# Glycine max GND, 6-phosphogluconate dehydrogenase, decarboxylating

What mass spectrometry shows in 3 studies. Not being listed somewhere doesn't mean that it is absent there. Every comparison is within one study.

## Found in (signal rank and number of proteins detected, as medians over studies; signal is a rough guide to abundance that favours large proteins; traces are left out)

• leaf	#1900 of 7200 (1 study)
• tofu	#890 of 1300 (1 study)
• root	#2700 of 5500 (1 study)

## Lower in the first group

• roots including hypocotyl of 4-day-old soybean seedlings, cultivar Enrei | flooding (2 days) vs non-flooded, in wild type | 1.6x (n=3)